# Proteome of untreated Streptococcus pneumoniae R6 cells grown in Todd-Hewitt yeast broth (fractionated TMT experiment) (1 to 549 of 1099)

Wild-type Streptococcus pneumoniae R6, an unencapsulated laboratory derivative of the D39 strain, was grown in Todd-Hewitt broth with yeast extract to mid-exponential phase without antibiotic. Cells were lysed by sonication, and membrane proteins were solubilized with the detergent Fos-choline 12. The lysate was then cleared by ultracentrifugation, so the material is the soluble plus detergent-extractable protein content of the cell. Proteins were labelled with isobaric tags and fractionated before LC-MS/MS.

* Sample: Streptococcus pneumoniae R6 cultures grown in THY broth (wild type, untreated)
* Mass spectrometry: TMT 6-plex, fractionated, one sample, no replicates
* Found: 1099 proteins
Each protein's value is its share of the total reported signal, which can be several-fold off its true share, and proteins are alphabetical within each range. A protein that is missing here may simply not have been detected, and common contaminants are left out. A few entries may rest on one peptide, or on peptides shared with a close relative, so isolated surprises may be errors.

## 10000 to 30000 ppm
* eno, Enolase
* fusA, Elongation factor G
* gapA, Glyceraldehyde-3-phosphate dehydrogenase
* tuf, Elongation factor Tu

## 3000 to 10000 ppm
* adhE, Aldehyde-alcohol dehydrogenase
* alaS, Alanine--tRNA ligase
* aliA, ABC transporter substrate-binding protein-oligopeptide transport
* amiA, ABC transporter substrate-binding protein-oligopeptide transport
* argS, Arginine--tRNA ligase
* asnA, Aspartate--ammonia ligase
* carB, Carbamoyl phosphate synthase large chain
* dnaK, Chaperone protein DnaK
* fabF, 3-oxoacyl-[acyl-carrier-protein] synthase 2
* fba, Fructose-1,6-bisphosphate aldolase, class II
* ftsH, ATP-dependent zinc metalloprotease FtsH
* ftsZ, Cell division protein FtsZ
* gdhA, Glutamate dehydrogenase
* glmS, Glutamine--fructose-6-phosphate aminotransferase [isomerizing]
* gpmA, 2,3-bisphosphoglycerate-dependent phosphoglycerate mutase
* groEL, Chaperonin GroEL
* guaA, GMP synthase [glutamine-hydrolyzing]
* hup, DNA-binding protein HU
* ileS, Isoleucine--tRNA ligase
* infB, Translation initiation factor IF-2
* ldh, L-lactate dehydrogenase
* malP, Alpha-1,4 glucan phosphorylase
* malX, Maltodextrin-binding protein
* nox, NADH oxidase
* nrdD, Anaerobic ribonucleoside-triphosphate reductase
* pepN, Aminopeptidase
* pepO, Endopeptidase O
* pgi, Glucose-6-phosphate isomerase
* pgk, Phosphoglycerate kinase
* pgm, Phosphoglucomutase
* ply, Pneumolysin
* prsA, Foldase protein PrsA
* prtA, Cell wall-associated serine proteinase PrtA
* ptsI, Phosphoenolpyruvate-protein phosphotransferase
* pykF, Pyruvate kinase
* rplA, Large ribosomal subunit protein uL1
* rplB, Large ribosomal subunit protein uL2
* rplC, Large ribosomal subunit protein uL3
* rplE, Large ribosomal subunit protein uL5
* rplF, Large ribosomal subunit protein uL6
* rplJ, Large ribosomal subunit protein uL10
* rplL, Large ribosomal subunit protein bL12
* rpoA, DNA-directed RNA polymerase subunit alpha
* rpoB, DNA-directed RNA polymerase subunit beta
* rpoC, DNA-directed RNA polymerase subunit beta'
* rpsA, Ribosomal protein S1
* rpsB, Small ribosomal subunit protein uS2
* rpsD, Small ribosomal subunit protein uS4
* rpsE, Small ribosomal subunit protein uS5
* rpsH, Small ribosomal subunit protein uS8
* SPD_1865, Alcohol dehydrogenase, zinc-containing
* spr0747, ABC transporter substrate-binding protein PnrA-like domain-containing protein
* spr1625, Stress response regulator gls24 homolog
* spxB, Pyruvate oxidase
* tig, Trigger factor
* tkt, Transketolase
* tpiA, Triosephosphate isomerase
* tsf, Elongation factor Ts
* typA, GTP-binding protein TypA/BipA (Tyrosine phosphorylated protein A)
* valS, Valine--tRNA ligase

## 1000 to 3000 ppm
* ABC-NBD, ABC transporter domain-containing protein
* ABC-SBP, ABC transporter substrate-binding protein-iron transport
* accC, Biotin carboxylase
* ackA, Acetate kinase
* acpP, Acyl carrier protein
* adcA, Zinc-binding lipoprotein AdcA
* adk, Adenylate kinase
* aliB, Oligopeptide-binding protein AliB
* amiC, Oligopeptide transport system permease protein AmiC
* amiE, Oligopeptide ABC transporter, ATP-binding protein AmiE
* amiF, ABC transporter ATP-binding protein-oligopeptide transport
* apt, Adenine phosphoribosyltransferase
* asnS, Asparagine--tRNA ligase
* aspC, Potential aminotransferase
* aspS, Aspartate--tRNA ligase
* atpA, ATP synthase subunit alpha
* atpD, ATP synthase subunit beta
* atpF, ATP synthase subunit b
* bgaA, Beta-galactosidase
* bta, Bacterocin transport accessory protein
* capD, CapD protein, required for the biosynthesis of type 1 capsular polysaccharide
* ccpA, Catabolite control protein A
* clpE, ATP-dependent Clp protease ATP-binding subunit ClpE
* clpL, ATP-dependent protease ATP-binding subunit
* clpX, ATP-dependent Clp protease ATP-binding subunit ClpX
* cshA, DEAD-box ATP-dependent RNA helicase CshA
* ddl, D-alanine--D-alanine ligase
* deoB, Phosphopentomutase
* dexB, Glucan 1,6-alpha-glucosidase
* divIVA, Cell division protein DivIVA
* dpr, DNA binding protein starved cells-like peroxide resistance protein
* efp, Elongation factor P
* ezrA, Septation ring formation regulator EzrA
* fabD, Malonyl CoA-acyl carrier protein transacylase
* fabG, 3-oxoacyl-(Acyl-carrier-protein) reductase
* fabK, Trans-2-enoyl-ACP reductase II
* fabM, Trans-2-decenoyl-[acyl-carrier-protein] isomerase
* fatB, ABC transporter substrate-binding protein-ferric iron transport
* ffh, Signal recognition particle protein
* frr, Ribosome-recycling factor
* fruB, Tagatose-6-phosphate kinase
* ftsA, Cell division protein FtsA
* ftsY, Signal recognition particle receptor FtsY
* galE, UDP-glucose 4-epimerase
* galU, UTP--glucose-1-phosphate uridylyltransferase
* gapN, Glyceraldehyde-3-phosphate dehydrogenase, NADP-dependent
* gatA, Glutamyl-tRNA(Gln) amidotransferase subunit A
* gatB, Aspartyl/glutamyl-tRNA(Asn/Gln) amidotransferase subunit B
* glcK, Glucose kinase
* glmM, Phosphoglucosamine mutase
* glmU, Bifunctional protein GlmU
* glnA, Glutamine synthetase, type I
* glnH, ABC transporter substrate-binding protein-glutamine transport
* glnP, ABC transporter membrane spanning permease-glutamine transport
* gltX, Glutamate--tRNA ligase
* glyA, Serine hydroxymethyltransferase
* glyS, Glycine--tRNA ligase beta subunit
* gnd, 6-phosphogluconate dehydrogenase, decarboxylating
* gor, Glutathione oxidoreductase
* gpsA, Glycerol-3-phosphate dehydrogenase [NAD(P)+]
* greA, Transcription elongation factor GreA
* grpE, Protein GrpE
* gyrA, DNA gyrase subunit A
* gyrB, DNA gyrase subunit B
* hisS, Histidine--tRNA ligase
* hom, Homoserine dehydrogenase
* hpt, Hypoxanthine-guanine phosphoribosyltransferase
* hsdM, Type I restriction modification enzyme methylase subunit
* hslO, 33 kDa chaperonin
* iga, Immunoglobulin A1 protease
* ilvC, Ketol-acid reductoisomerase (NADP(+))
* imdH, Inosine-5'-monophosphate dehydrogenase
* lacD, Tagatose 1,6-diphosphate aldolase
* lctO, Lactate oxidase
* leuS, Leucine--tRNA ligase
* licC, Choline-phosphate cytidylyltransferase
* ligA, DNA ligase
* livJ, ABC transporter substrate-binding protein-branched chain amino acid transport
* lysS, Lysine--tRNA ligase
* lytC, 1,4-beta-N-acetylmuramidase, putative
* malQ, 4-alpha-glucanotransferase
* manL, Phosphotransferase system, mannose-specific EIIAB
* map, Methionine aminopeptidase
* mecA, Adapter protein MecA
* merA, Oxidoreductase (Mercury (II) reductase)
* metG, Methionine--tRNA ligase
* metK, S-adenosylmethionine synthase
* mltG, Endolytic murein transglycosylase
* mnmG, tRNA uridine 5-carboxymethylaminomethyl modification enzyme MnmG
* msmK, ABC transporter ATP-binding protein-multiple sugar transport
* murA-2, UDP-N-acetylglucosamine 1-carboxyvinyltransferase
* murC, UDP-N-acetylmuramate--L-alanine ligase
* murD, UDP-N-acetylmuramoylalanine--D-glutamate ligase
* mutS2, Endonuclease MutS2
* nagA, N-acetylglucosamine-6-phosphate deacetylase
* nagB, Glucosamine-6-phosphate deaminase
* nrdE, Ribonucleoside-diphosphate reductase
* nrdF, Ribonucleoside-diphosphate reductase subunit beta
* nusA, Transcription termination/antitermination protein NusA
* pacL, P-type ATPase-calcium transporter
* pbpA, Penicillin-binding protein 1A
* pepA, Glutamyl aminopeptidase
* pepB, Group B oligopeptidase
* pepC, Aminopeptidase C
* pepQ, Dipeptidase
* pepS, Aminopeptidase
* pepT, Peptidase T
* pepV, Dipeptidase PepV
* pfkA, ATP-dependent 6-phosphofructokinase
* pflB, Formate acetyltransferase
* pheS, Phenylalanine--tRNA ligase alpha subunit
* pheT, Phenylalanine--tRNA ligase beta subunit
* phoU, Phosphate-specific transport system accessory protein PhoU
* phtA, Pneumococcal histidine triad protein A
* phtD, Pneumococcal histidine triad protein D
* phtE, Pneumococcal histidine triad protein E
* pmi, Mannose-6-phosphate isomerase
* pnp, Polyribonucleotide nucleotidyltransferase
* polA, DNA polymerase I
* ppaC, Probable manganese-dependent inorganic pyrophosphatase
* ppc, Phosphoenolpyruvate carboxylase
* ppiA, Peptidyl-prolyl cis-trans isomerase
* prfA, Peptide chain release factor 1
* prfC, Peptide chain release factor 3
* proS, Proline--tRNA ligase
* prs1, Ribose-phosphate pyrophosphokinase 1
* prs2, Putative ribose-phosphate pyrophosphokinase 2
* pstB, Phosphate import ATP-binding protein PstB
* pstB1, Phosphate import ATP-binding protein PstB 1
* ptsG, PTS glucose-specific enzyme IIABC component
* pulI, Thermostable pullulanase
* purA, Adenylosuccinate synthetase
* purB, Adenylosuccinate lyase
* pyrB, Aspartate carbamoyltransferase catalytic subunit
* pyrC, Dihydroorotase
* pyrDA, Probable dihydroorotate dehydrogenase A (fumarate)
* pyrDB, Dihydroorotate dehydrogenase B (NAD(+)), catalytic subunit
* pyrE, Orotate phosphoribosyltransferase
* pyrG, CTP synthase
* pyrK, Dihydroorotate dehydrogenase B (NAD(+)), electron transfer subunit
* recA, Protein RecA
* rluB, Pseudouridine synthase
* rnj, Ribonuclease J
* rny, Ribonuclease Y
* rplD, Large ribosomal subunit protein uL4
* rplI, Large ribosomal subunit protein bL9
* rplK, Large ribosomal subunit protein uL11
* rplM, 50S ribosomal protein L13
* rplN, Large ribosomal subunit protein uL14
* rplO, Large ribosomal subunit protein uL15
* rplP, Large ribosomal subunit protein uL16
* rplQ, Large ribosomal subunit protein bL17
* rplR, Large ribosomal subunit protein uL18
* rplT, Large ribosomal subunit protein bL20
* rplV, Large ribosomal subunit protein uL22
* rplW, Large ribosomal subunit protein uL23
* rplX, Large ribosomal subunit protein uL24
* rpmA, Large ribosomal subunit protein bL27
* rpmB, Large ribosomal subunit protein bL28
* rpmC, Large ribosomal subunit protein uL29
* rpmD, Large ribosomal subunit protein uL30
* rpmE2, Large ribosomal subunit protein bL31B
* rpmI, Large ribosomal subunit protein bL35
* rpoD, RNA polymerase sigma factor SigA
* rpsC, Small ribosomal subunit protein uS3
* rpsF, Small ribosomal subunit protein bS6
* rpsG, Small ribosomal subunit protein uS7
* rpsI, Small ribosomal subunit protein uS9
* rpsJ, Small ribosomal subunit protein uS10
* rpsK, Small ribosomal subunit protein uS11
* rpsL, Small ribosomal subunit protein uS12
* rpsM, Small ribosomal subunit protein uS13
* rpsQ, Small ribosomal subunit protein uS17
* rpsR, Small ribosomal subunit protein bS18
* rpsS, Small ribosomal subunit protein uS19
* rpsT, Small ribosomal subunit protein bS20
* rsmA, Ribosomal RNA small subunit methyltransferase A
* secA, Protein translocase subunit SecA
* serS, Serine--tRNA ligase
* sodA, Superoxide dismutase
* SPD_0151, Lipoprotein
* SPD_0249, Luciferase-like domain-containing protein
* SPD_0265, Alcohol dehydrogenase, zinc-containing
* SPD_0377, Aspartokinase
* SPD_0403, DhaL domain-containing protein
* SPD_0412, Amino acid ABC transporter, amino acid-binding protein/permease protein
* SPD_0554, ABC transporter, ATP-binding protein
* SPD_0686, Efflux transporter, RND family protein, MFP subunit
* SPD_0773, PTS system, fructose specific IIABC components
* SPD_1019, Ribosome biogenesis GTPase A
* SPD_1072, Serine/threonine-protein kinase MRCK beta
* SPD_1241, Exported hydrophilic protein
* SPD_1463, ABC transporter, substrate binding lipoprotein
* SPD_1510, Phospho-2-dehydro-3-deoxyheptonate aldolase
* SPD_1571, Oligoendopeptidase F, putative
* SPD_1619, Capsular polysaccharide biosynthesis protein, putative
* SPD_2025, ABC transporter, substrate-binding protein, putative
* sphtra, Serine protease
* spr0058, HTH gntR-type domain-containing protein
* spr0309, UPF0371 protein spr0309
* spr0333, THUMP domain-containing protein
* spr0554, D-alanyl-D-alanine carboxypeptidase-like core domain-containing protein
* spr0652, DegV domain-containing protein spr0652
* spr0772, FeS assembly protein SufD
* spr0820, Dehydrogenase family protein, saccharopine dehydrogenase
* spr0931, Extracellular protein
* spr1221, Prephenate dehydratase
* spr1277, Nicotinate phosphoribosyltransferase
* spr1332, NADP-dependent oxidoreductase domain-containing protein
* spr1393, peptidylprolyl isomerase
* spr1626, UPF0337 protein spr1626
* spr1738, Probable transcriptional regulatory protein spr1738
* spr1962, Band 7 domain-containing protein
* spr1994, tRNA-dihydrouridine synthase
* stkP, Serine/threonine-protein kinase StkP
* sufB, FeS assembly protein SufB
* tarI, Ribitol-5-phosphate cytidylyltransferase
* thrC, Threonine synthase
* thrS, Threonine--tRNA ligase
* topA, DNA topoisomerase 1
* treC, Alpha,alpha-phosphotrehalase
* treP, Phosphotransferase system, trehalose-specific IIBC component
* trhO, tRNA uridine(34) hydroxylase
* trxA, Thioredoxin
* tyrS, Tyrosine--tRNA ligase
* upp, Uracil phosphoribosyltransferase
* ychF, Ribosome-binding ATPase YchF
* zmpB, Zinc metalloprotease ZmpB
* zwf, Glucose-6-phosphate 1-dehydrogenase

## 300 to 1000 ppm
* ABC-N, ABC transporter ATP-binding protein
* ABC-NDB, ABC transporter ATP-binding protein-aspartate/glutamate transport
* accA, Acetyl-coenzyme A carboxylase carboxyl transferase subunit alpha
* accB, Biotin carboxyl carrier protein of acetyl-CoA carboxylase
* accD, Acetyl-coenzyme A carboxylase carboxyl transferase subunit beta
* acoL, Dihydrolipoyl dehydrogenase
* aga, Alpha-galactosidase
* aguA, Putative agmatine deiminase
* aldR, Transcription regulator
* appA, ABC transporter substrate-binding protein-oligopeptide transport
* arcB, Ornithine carbamoyltransferase, catabolic
* arcC, Carbamate kinase
* aroA, 3-phosphoshikimate 1-carboxyvinyltransferase
* aroB, 3-dehydroquinate synthase
* aroC, Chorismate synthase
* aroD, 3-dehydroquinate dehydratase
* asd, Aspartate-semialdehyde dehydrogenase
* aspB, Aminotransferase
* atpG, ATP synthase gamma chain
* atpH, ATP synthase subunit delta
* but, Beta-alanine synthase or beta-ureidopropionase
* cad, Lysine decarboxylase
* carA, Carbamoyl-phosphate synthase small chain
* cbf1, Cmp-binding-factor 1
* cca, CCA-adding enzyme
* ciaR, DNA-binding response regulator CiaR
* cmk, Cytidylate kinase
* codY, Global transcriptional regulator CodY
* cshB, DEAD-box ATP-dependent RNA helicase CshB
* ctpE, P-type ATPase-metal cation transport
* cysS, Cysteine--tRNA ligase
* dacC, Penicillin-binding protein 3/D-alanyl-D-alanine carboxypeptidase
* dapH, 2,3,4,5-tetrahydropyridine-2,6-dicarboxylate N-acetyltransferase
* def, Peptide deformylase
* deoC, Deoxyribose-phosphate aldolase
* deoD, Purine nucleoside phosphorylase DeoD-type
* der, GTPase Der
* dfp, Similar to C-terminal region of the Dfp protein
* divIB, Cell division protein DivIB
* dnaJ, Chaperone protein DnaJ
* dnaN, Beta sliding clamp
* dnaX, DNA polymerase III subunit gamma/tau
* eep, Zinc metalloprotease
* era, GTPase Era
* fabH, Beta-ketoacyl-[acyl-carrier-protein] synthase III
* fhs, Formate--tetrahydrofolate ligase
* fld, Flavodoxin
* fmt, Methionyl-tRNA formyltransferase
* folE, GTP cyclohydrolase 1
* ftsE, Cell division ATP-binding protein FtsE
* ftsX, Cell division protein FtsX
* galK, Galactokinase
* galT2, Galactose-1-phosphate uridylyltransferase 2
* gatC, Aspartyl/glutamyl-tRNA(Asn/Gln) amidotransferase subunit C
* glyQ, Glycine--tRNA ligase alpha subunit
* gpsB, Cell cycle protein GpsB
* groES, Co-chaperonin GroES
* gtfA, Sucrose phosphorylase
* guaC, GMP reductase
* hflX, GTPase HflX
* hprK, HPr kinase/phosphorylase
* hsdR, Type 1 restriction modification system endonuclease R
* hsdS, Type I restriction-modification system, S subunit
* ilvD, Dihydroxy-acid dehydratase
* ilvE, Branched-chain-amino-acid aminotransferase
* infA, Translation initiation factor IF-1
* infC, Translation initiation factor IF-3
* khpB, RNA-binding protein KhpB
* lacR, Lactose phosphotransferase system repressor
* lemA, LemA protein
* lepA, Elongation factor 4
* lepB, Signal peptidase I
* lguL, Lactoylglutathione lyase
* licD2, Phosphotransferase LicD2
* livF, Branched-chain amino acid ABC transporter, ATP-binding protein
* lmb, Lipoprotein
* luxS, S-ribosylhomocysteine lyase
* lysA, Diaminopimelate decarboxylase
* lytA, Autolysin
* lytB, Putative endo-beta-N-acetylglucosaminidase
* lytD, Teichoic acid phosphorylcholine esterase/choline binding protein E (CbpE)
* malR, HTH-type transcriptional regulator MalR
* mapZ, Mid-cell-anchored protein Z
* metN, Methionine import ATP-binding protein MetN
* mnmA, tRNA-specific 2-thiouridylase MnmA
* mnmE, tRNA modification GTPase MnmE
* mreA, Riboflavin biosynthesis protein
* mreC, Cell shape-determining protein MreC
* msrAB1, Multifunctional fusion protein
* murA2, UDP-N-acetylglucosamine 1-carboxyvinyltransferase 2
* murF, UDP-N-acetylmuramoyl-tripeptide--D-alanyl-D-alanine ligase
* murM, MurM protein
* murN, Alanine-adding enzyme MurN
* murT, Lipid II isoglutaminyl synthase (glutamine-hydrolyzing) subunit MurT
* mutS, DNA mismatch repair protein MutS
* mvaS, 3-hydroxy-3-methylglutaryl coenzyme A (HMG-CoA) synthase
* nadE, NH(3)-dependent NAD(+) synthetase
* ndk, Nucleoside diphosphate kinase
* nrdH, Glutaredoxin-like protein involved in electron transport system for ribonucleotide reductase system NrdEF
* nspC, Carboxynorspermidine decarboxylase
* nusG, Transcription termination/antitermination protein NusG
* obg, GTPase Obg
* parC, DNA topoisomerase 4 subunit A
* parE, DNA topoisomerase 4 subunit B
* pbp2a, Penicillin-binding protein 2a
* pbpX, Penicillin-binding protein 2X
* pck, Choline kinase
* pcp1, Pyrrolidone-carboxylate peptidase 1
* pcrA, ATP-dependent DNA helicase
* pcsB, Peptidoglycan hydrolase PcsB
* pdxS, Pyridoxal 5'-phosphate synthase subunit PdxS
* penA, Penicillin-binding protein 2B
* pepP, Aminopeptidase P
* pgdA, Peptidoglycan GlcNAc deacetylase
* phoL, PhoH-like protein
* phpP, Protein phosphatase PhpP
* plsX, Phosphate acyltransferase
* prfB, Peptide chain release factor 2
* prmA, Ribosomal protein L11 methyltransferase
* proA, Gamma-glutamyl phosphate reductase
* psaB, Manganese ABC transporter, ATP-binding protein
* pspA, Pneumococcal surface protein A
* pstS1, Phosphate-binding protein PstS 1
* pta, Phosphate acetyltransferase
* ptsH, Histidine-containing phosphocarrier protein of the PTS
* pulA, Alkaline amylopullulanase
* purR, Pur operon repressor PurR
* pyrF, Orotidine 5'-phosphate decarboxylase
* pyrH, Uridylate kinase
* pyrR, Bifunctional protein PyrR
* queA, S-adenosylmethionine:tRNA ribosyltransferase-isomerase
* rafE, Sugar ABC transporter, sugar-binding protein
* rbfA, Ribosome-binding factor A
* recJ, Single-stranded DNA-specific exonuclease, 5'-3
* relA, GTP pyrophosphokinase
* rnhC, Ribonuclease HIII
* rnr, Ribonuclease R
* rocS, Regulator of chromosome segregation
* rodZ, Cytoskeleton protein RodZ
* rpe, Ribulose-phosphate 3-epimerase
* rpiA, Ribose-5-phosphate isomerase A
* rplS, Large ribosomal subunit protein bL19
* rplU, Large ribosomal subunit protein bL21
* rpmG3, Large ribosomal subunit protein bL33C
* rpmJ, Large ribosomal subunit protein bL36
* rpoY, DNA-directed RNA polymerase subunit epsilon
* rpoZ, DNA-directed RNA polymerase subunit omega
* rpsN, Small ribosomal subunit protein uS14
* rpsO, Small ribosomal subunit protein uS15
* rpsP, Small ribosomal subunit protein bS16
* rsgA, Small ribosomal subunit biogenesis GTPase RsgA
* rsmG, Ribosomal RNA small subunit methyltransferase G
* scpB, Segregation and condensation protein B
* scrK, Fructokinase
* secY, Protein translocase subunit SecY
* sepF, Cell division protein SepF
* smc, Chromosome partition protein Smc
* SPD_0262, PTS system, mannose/fructose/sorbose family protein, IID component
* SPD_0266, Cof family protein
* SPD_0402, Alkaline-shock protein
* SPD_0411, Amino acid ABC transporter, ATP-binding protein
* SPD_0462, Uncharacterized protein
* SPD_0463, Hit-like protein involved in cell-cycle regulation, putative
* SPD_0541, Nitroreductase family protein
* SPD_0560, PTS system, IIB component, putative
* SPD_0671, ABC transporter, ATP-binding protein
* SPD_0720, Amino acid ABC transporter, ATP-binding protein
* SPD_0726, Purine nucleoside phosphorylase
* SPD_0754, Branched-chain amino acid aminotransferase
* SPD_0836, S1 motif domain-containing protein
* SPD_0911, Nucleoid-associated bacterial family protein
* SPD_0954, ABC transporter substrate binding protein
* SPD_0996, DegV family protein
* SPD_0998, ABC transporter, ATP-binding protein
* SPD_1024, Lipoate--protein ligase
* SPD_1034, Hydrolase, haloacid dehalogenase-like family protein
* SPD_1099, Amino acid ABC transporter, ATP-binding protein
* SPD_1206, UPF0342 protein SPD_1206
* SPD_1238, Hydrolase, haloacid dehalogenase-like family protein
* SPD_1303, UPF0291 protein SPD_1303
* SPD_1320, Glycerol uptake facilitator protein, putative
* SPD_1333, 3-carboxymuconate cyclase
* SPD_1350, Cystathionine gamma-synthase
* SPD_1360, CsbD-like domain-containing protein
* SPD_1380, Cell shape-determining protein
* SPD_1385, ABC transporter, ATP-binding protein
* SPD_1393, Ferredoxin--NADP reductase
* SPD_1528, ABC transporter, ATP-binding protein
* SPD_1556, bis(5'-nucleosyl)-tetraphosphatase (symmetrical)
* SPD_1609, ABC transporter, substrate-binding protein
* SPD_1660, dITP/XTP pyrophosphatase
* SPD_1662, UPF0154 protein SPD_1662
* SPD_1713, Phenylalanine--tRNA ligase beta subunit
* SPD_1727, Uncharacterized protein
* SPD_1765, Endopeptidase La
* SPD_1837, Phosphotyrosine protein phosphatase
* SPD_1902, ABC transporter, ATP-binding/permease protein
* SPD_1928, Uncharacterized protein
* SPD_2022, ATP-dependent Clp protease, ATP-binding subunit
* SPD_2036, Xaa-Pro dipeptidase
* speE, Polyamine aminopropyltransferase
* spr0033, CoA-binding domain-containing protein
* spr0086, Acyl-CoA cholesterol acyltransferase
* spr0129, Gcp-like domain-containing protein
* spr0156, Putative NrdI-like protein
* spr0174, SP-0191-like C-terminal domain-containing protein
* spr0182, Competence-induced protein Ccs4
* spr0218, UPF0210 protein spr0218
* spr0391, General stress protein, Gls24 family
* spr0488, Helicase
* spr0552, Glutamyl aminopeptidase
* spr0688, ATP-cone domain-containing protein
* spr0710, U32 family peptidase
* spr0720, Cytosolic protein
* spr0799, DUF4300 domain-containing protein
* spr1000, Uncharacterized protein
* spr1056, Uncharacterized protein
* spr1101, Uncharacterized restriction enzyme, interrupted-C
* spr1124, Cof family protein
* spr1170, Sugar-phosphatase
* spr1174, Strong similarity to chorismate mutase prephenate dehydratase
* spr1176, DHH subfamily 1 protein
* spr1224, Glycosyl transferase family 1 domain-containing protein
* spr1284, Protease
* spr1316, ArsC family protein
* spr1318, N-acetyltransferase domain-containing protein
* spr1356, TPR domain protein
* spr1402, NADPH-dependent FMN reductase-like domain-containing protein
* spr1409, S-transferase
* spr1415, DegV domain-containing protein spr1415
* spr1424, Nucleotide-binding protein spr1424
* spr1484, Uncharacterized protein
* spr1694, Phosphoesterase
* spr1795, DNA recombination protein RmuC
* spr1796, Thiamine diphosphokinase
* spr1805, Uncharacterized protein
* spr1875, LysM domain-containing protein
* spr1941, Band 7 domain-containing protein
* srtA, Sortase
* ssb, Single-stranded DNA-binding protein
* sufS, Cysteine desulfurase
* tex, Toxin expression-transcriptional accessory protein
* tgt, Queuine tRNA-ribosyltransferase
* thyA, Thymidylate synthase
* tpx_2, Thiol peroxidase
* trkA, Trk transporter NAD+ binding protein-K+ transport
* trmFO, Methylenetetrahydrofolate--tRNA-(uracil-5-)-methyltransferase TrmFO
* trmH, tRNA (Guanosine-2'-O-)-methyltransferase, TrmH family
* trpS, Tryptophan--tRNA ligase
* trxB, Thioredoxin reductase
* trzA, N-ethylammeline chlorohydrolase
* uvrA, UvrABC system protein A
* vex3, ABC transporter membrane-spanning permease-Pep export
* xth, Exodeoxyribonuclease III
* yfiA, Ribosome hibernation promoting factor
* yidC, Membrane protein insertase YidC

The top of the list is dominated by translation factors (elongation factors Tu and G) and glycolytic enzymes (GAPDH, enolase, phosphoglycerate kinase), as expected for a fermenting streptococcus. Pyruvate oxidase SpxB ranks among the most abundant proteins; it is the enzyme behind the pneumococcus's large hydrogen peroxide output.